Title: Proximity labelling of lysyl oxidase (LOX) neighbours in human MDA-MB-468 triple-negative breast cancer cells

Lysyl oxidase (LOX) is a secreted copper-dependent amine oxidase best known for crosslinking collagen and elastin in the extracellular matrix, and it is being studied here for roles inside tumour cells in glucose metabolism and mitochondrial homeostasis. LOX was fused to a promiscuous biotin ligase (BioID) and expressed in the triple-negative breast cancer line MDA-MB-468, so that proteins near the bait become biotinylated. Biotinylated proteins were captured on streptavidin beads and compared with pull-downs from cells expressing the control BioID construct without LOX.

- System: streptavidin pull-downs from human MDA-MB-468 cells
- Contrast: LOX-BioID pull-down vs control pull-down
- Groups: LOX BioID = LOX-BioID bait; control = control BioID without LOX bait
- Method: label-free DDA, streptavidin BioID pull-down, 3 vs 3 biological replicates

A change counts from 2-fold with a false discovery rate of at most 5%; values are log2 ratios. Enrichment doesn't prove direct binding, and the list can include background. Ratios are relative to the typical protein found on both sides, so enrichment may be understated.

Of 487 proteins tested, 86 were enriched.

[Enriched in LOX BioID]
- HYOU1 Hypoxia up-regulated protein 1: +10.9
- DNAJC10 DnaJ homolog subfamily C member 10: +9.2
- HSP90B1 Endoplasmin: +8.1
- P4HB Protein disulfide-isomerase: +8.0
- PDIA4 Protein disulfide-isomerase A4: +7.4
- HSPA5 Endoplasmic reticulum chaperone BiP: +6.5
- PRDX4 Peroxiredoxin-4: +6.4
- PDIA6 Protein disulfide-isomerase A6: +5.8
- PRKCSH Glucosidase 2 subunit beta: +5.5
- GNL3 Guanine nucleotide-binding protein-like 3: +4.8
- HADHA Trifunctional enzyme subunit alpha, mitochondrial: +4.4
- GANAB Neutral alpha-glucosidase AB: +4.4
- RPS6 Small ribosomal subunit protein eS6: +3.6
- COPB1 Coatomer subunit beta: +3.4
- RPL19 Large ribosomal subunit protein eL19: +3.3
- RPL13 Large ribosomal subunit protein eL13: +3.3
- CKAP4 Cytoskeleton-associated protein 4: +3.2
- NPM1 Nucleophosmin: +3.1
- PDIA3 Protein disulfide-isomerase A3: +3.1
- COPG1 Coatomer subunit gamma-1: +2.9
- DHX9 ATP-dependent RNA helicase A: +2.8
- NCL Nucleolin: +2.8
- FLNB Filamin-B: +2.6
- CALR Calreticulin: +2.6
- SPTBN1 Spectrin beta chain, non-erythrocytic 1: +2.6
- ACSF2 Medium-chain acyl-CoA ligase ACSF2, mitochondrial: +2.5
- SERPINH1 Serpin H1: +2.5
- HADHB Trifunctional enzyme subunit beta, mitochondrial: +2.4
- SQOR Sulfide:quinone oxidoreductase, mitochondrial: +2.3
- HNRNPL Heterogeneous nuclear ribonucleoprotein L: +2.3
- PRKDC DNA-dependent protein kinase catalytic subunit: +2.3
- HNRNPC/HNRNPCL4/HNRNPCL1/… Heterogeneous nuclear ribonucleoproteins C1/C2: +2.2
- HSD17B10 3-hydroxyacyl-CoA dehydrogenase type-2: +2.2
- CANX Calnexin: +2.1
- CCT8 T-complex protein 1 subunit theta: +2.1
- GRAMD1C Protein Aster-C: +2.1
- DYNC1H1 Cytoplasmic dynein 1 heavy chain 1: +2.1
- HSPA9 Stress-70 protein, mitochondrial: +2.0
- ACTA1/ACTC1/ACTG2/… Actin, alpha skeletal muscle: +2.0
- CCT2 T-complex protein 1 subunit beta: +1.9
- HNRNPUL1 Heterogeneous nuclear ribonucleoprotein U-like protein 1: +1.8
- ERAP1 Endoplasmic reticulum aminopeptidase 1: +1.8
- LRPPRC Leucine-rich PPR motif-containing protein, mitochondrial: +1.7
- PLEC Plectin: +1.7
- SON Protein SON: +1.7
- RBMX/RBMXL1/RBMXL2 RNA-binding motif protein, X chromosome: +1.7
- ALDH18A1 Delta-1-pyrroline-5-carboxylate synthase: +1.7
- HNRNPU Heterogeneous nuclear ribonucleoprotein U: +1.7
- HNRNPA2B1 Heterogeneous nuclear ribonucleoproteins A2/B1: +1.7
- ILF3 Interleukin enhancer-binding factor 3: +1.7
- RPL18A Large ribosomal subunit protein eL20: +1.6
- SSR4 Translocon-associated protein subunit delta: +1.5
- APMAP Adipocyte plasma membrane-associated protein: +1.5
- SRPRB Signal recognition particle receptor subunit beta: +1.4
- RPN1 Dolichyl-diphosphooligosaccharide--protein glycosyltransferase subunit 1: +1.3
- SLC25A6 ADP/ATP translocase 3: +1.3
- SLC25A5 ADP/ATP translocase 2: +1.3
- AK4 Adenylate kinase 4, mitochondrial: +1.3
- SYNCRIP Heterogeneous nuclear ribonucleoprotein Q: +1.3
- ACADVL Very long-chain specific acyl-CoA dehydrogenase, mitochondrial: +1.2
- SNRPD3 Small nuclear ribonucleoprotein Sm D3: +1.1
- ATP1A1 Sodium/potassium-transporting ATPase subunit alpha-1: +1.0

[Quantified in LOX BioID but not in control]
- LOX Protein-lysine 6-oxidase: 3/3 replicates
- UGGT1 UDP-glucose:glycoprotein glucosyltransferase 1: 3/3 replicates
- SUMF2 Inactive C-alpha-formylglycine-generating enzyme 2: 3/3 replicates
- ISG15 Ubiquitin-like protein ISG15: 3/3 replicates
- ASPH Aspartyl/asparaginyl beta-hydroxylase: 3/3 replicates
- SELENOF Selenoprotein F: 3/3 replicates
- ERLEC1 Endoplasmic reticulum lectin 1: 3/3 replicates
- PGAM1/PGAM2 Phosphoglycerate mutase 1: 3/3 replicates
- DNAJC3 DnaJ homolog subfamily C member 3: 3/3 replicates
- NUCB1 Nucleobindin-1: 3/3 replicates
- MESD LRP chaperone MESD: 3/3 replicates
- PITRM1 Presequence protease, mitochondrial: 3/3 replicates
- CNPY3 Protein canopy homolog 3: 3/3 replicates
- HLA-A HLA class I histocompatibility antigen, A alpha chain: 3/3 replicates
- NUCB2 Nucleobindin-2: 3/3 replicates
- PGRMC1 Membrane-associated progesterone receptor component 1: 3/3 replicates
- PDHB Pyruvate dehydrogenase E1 component subunit beta, mitochondrial: 3/3 replicates
- TXNDC5 Thioredoxin domain-containing protein 5: 3/3 replicates
- CALU Calumenin: 3/3 replicates
- MTCH2 Mitochondrial carrier homolog 2: 3/3 replicates
- CLPTM1L Lipid scramblase CLPTM1L: 3/3 replicates
- MANF Mesencephalic astrocyte-derived neurotrophic factor: 3/3 replicates
- S100A10 Protein S100-A10: 3/3 replicates
- STT3B Dolichyl-diphosphooligosaccharide--protein glycosyltransferase subunit STT3B: 3/3 replicates

The most enriched proteins are endoplasmic reticulum lumen chaperones and folding enzymes, such as HYOU1, BiP (HSPA5), endoplasmin, several protein disulfide-isomerases and calreticulin, as expected for a protein that is made and folded in the secretory pathway before export. Mitochondrial proteins such as HADHA, HADHB and MTCH2 are also enriched. Proximity labelling reports neighbours within a short radius, not necessarily direct binding partners.